PC 44:6

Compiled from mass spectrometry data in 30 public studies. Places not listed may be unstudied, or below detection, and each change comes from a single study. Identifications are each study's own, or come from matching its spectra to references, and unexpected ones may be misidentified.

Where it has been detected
- liver (Mus musculus)	4 studies
- sciatic nerve (Mus musculus)	3 studies
- blood plasma (Mus musculus)	3 studies
- cerebral cortex (Mus musculus)	3 studies
- kidney (Mus musculus)	2 studies
- basal ganglia (Mus musculus)	2 studies
- cerebellum (Mus musculus)	2 studies
- hippocampus (Mus musculus)	2 studies
- hypothalamus (Mus musculus)	2 studies
- medulla (Mus musculus)	2 studies
- midbrain (Mus musculus)	2 studies
- olfactory bulb (Mus musculus)	2 studies
- pons (Mus musculus)	2 studies
- thalamus (Mus musculus)	2 studies
- skeletal muscle (Danio rerio)	1 study
- Huh7 cells (Homo sapiens)	1 study
- GSC 8-11 cells (Homo sapiens)	1 study
- BT-549 cells (Homo sapiens)	1 study
- 22Rv1 cells (Homo sapiens)	1 study
- blood plasma (Homo sapiens)	1 study
- A375 cells (Homo sapiens)	1 study
- MIA PaCa-2 cells (Homo sapiens)	1 study
- foreskin fibroblasts (Homo sapiens)	1 study
- foreskin fibroblasts (Homo sapiens with Human betaherpesvirus 5)	1 study
- umbilical vein endothelial cells (Homo sapiens)	1 study
- ARPE-19 cells (Homo sapiens)	1 study
- MRC-5 cells (Homo sapiens)	1 study
- MRC-9 cells (Homo sapiens)	1 study
- foreskin fibroblasts (Human betaherpesvirus 5)	1 study
- umbilical vein endothelial cells (Human betaherpesvirus 5)	1 study
- ARPE-19 cells (Human betaherpesvirus 5)	1 study
- MRC-5 cells (Human betaherpesvirus 5)	1 study
- MRC-9 cells (Human betaherpesvirus 5)	1 study
- testis (Mus musculus)	1 study
- retina (Mus musculus)	1 study
- dorsal root ganglion (Mus musculus)	1 study
- epididymal adipose tissue (Mus musculus)	1 study
- skeletal muscle (Mus musculus)	1 study
- blood serum (Mus musculus)	1 study
- brain (Mus musculus)	1 study
- spinal cord (Mus musculus)	1 study
- heart (Mus musculus)	1 study
- mPDAC1 cells (Mus musculus)	1 study
- pancreatic cancer cells (Mus musculus)	1 study
- blood plasma (Rattus norvegicus)	1 study
- supraspinatus muscle (Rattus norvegicus)	1 study
- distal colon (Rattus norvegicus)	1 study
- blood serum (Rattus norvegicus)	1 study
- cultured cells (Trypanosoma brucei brucei)	1 study

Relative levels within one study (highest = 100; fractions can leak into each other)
- Mus musculus: olfactory bulb 100, cerebellum 97, thalamus 93, medulla 88, down to hippocampus 14

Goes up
- sciatic nerve of mice | db/db diabetic vs db/m control | 1.9× (n=10)
- testis of 8-10 week old male C57BL/6J mice | Fads2 knockout vs wild type | 3.5× (n=3)

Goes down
- blood plasma of mice | db/db diabetic vs db/m control | 3.1× (n=5)
- serum of adult mice | fasted vs fed in TgL mice after tamoxifen | 1.8× (n=4)
- cerebral cortex of male C57BL/6J mice | aged (112 weeks) vs young (8 weeks) | 1.9× (n=5)
- mouse pancreatic ductal adenocarcinoma mPDAC1 cells cultured in tumor interstitial fluid medium (TIFM) | alpha-eleostearic acid (50 uM, 24 h) vs vehicle, in TIFM | 4.6× (n=3)
- mouse pancreatic ductal adenocarcinoma mPDAC1 cells cultured in TIFM supplemented with arginine (1.149 mM) | alpha-eleostearic acid (50 uM, 24 h) vs vehicle, in TIFM plus arginine | 3.4× (n=3)
- mouse mPDAC1 pancreatic cancer cells cultured in TIFM (tumor interstitial fluid medium) | tung oil-BSA vs fatty acid-free BSA, cells in TIFM | 2.5× (n=3)
- KrasG12D; Trp53-null mouse pancreatic ductal adenocarcinoma cells (mPDAC1) cultured in RPMI-1640 | lipid-depleted vs lipid-replete serum, in RPMI | 5× (n=3)
- left supraspinatus muscle of rats | 10 days after rotator cuff tear vs before tear | 3.9× (n=5)
- left supraspinatus muscle of rats | 30 days after rotator cuff tear vs before tear | 6.3× (n=5)

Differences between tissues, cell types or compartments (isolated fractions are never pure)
- brain regions of 92-week-old wild-type C57BL/6N mice | cerebellum vs cerebral cortex | 2.1× higher (n=16)
- brain regions of 92-week-old wild-type C57BL/6N mice | olfactory bulb vs cerebral cortex | 1.8× higher (n=15)